## Bacillus subtilis leuC 3-isopropylmalate dehydratase large subunit [P80858]

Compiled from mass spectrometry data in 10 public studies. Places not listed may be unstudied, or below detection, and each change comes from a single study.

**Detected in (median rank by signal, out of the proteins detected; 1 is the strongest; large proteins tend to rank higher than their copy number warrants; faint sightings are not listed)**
• pellicle biofilm: rank 200 of 2500 (1 study)
• cultured cells: rank 520 of 1400 (4 studies, 200 to 790)
• spores and germinating cells: rank 850 of 1500 (1 study)
• spores: rank 980 of 1800 (1 study)

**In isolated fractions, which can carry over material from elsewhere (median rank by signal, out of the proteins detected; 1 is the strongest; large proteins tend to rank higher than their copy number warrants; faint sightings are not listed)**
• cultured cells, cytosol: rank 230 of 1100 (1 study)

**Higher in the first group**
• 3% ethanol (60 min) vs untreated, in Bacillus subtilis PY79 wild-type cells: quantified only in WT ethanol (n=3)
• 3% ethanol (60 min) vs untreated, in rsbRA/rsbS stop-codon strain, in Bacillus subtilis PY79 cells with stop codons in rsbRA and rsbS and deletion of other stressosome components: quantified only in Stop ethanol (n=3)

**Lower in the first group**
• subtilin-induced IsaA production (2 h) vs non-induced, in cytosolic fraction of Bacillus subtilis 168 carrying pRAG3::isaA grown in LB medium: 1.9-fold (n=3)
• 20 h vs 8 h of biofilm growth, in pellicle biofilm of Bacillus subtilis NCIB 3610: 2.6-fold (n=3)
• 32 h vs 8 h of biofilm growth, in pellicle biofilm of Bacillus subtilis NCIB 3610: 2.8-fold (n=3)